Title: PS 46:10

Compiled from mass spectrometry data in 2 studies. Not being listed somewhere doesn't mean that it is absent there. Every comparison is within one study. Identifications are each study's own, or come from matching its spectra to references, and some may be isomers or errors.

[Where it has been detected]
testis (Mus musculus)	1 study
kidney (Mus musculus)	1 study
retina (Mus musculus)	1 study
sciatic nerve (Mus musculus)	1 study
blood plasma (Mus musculus)	1 study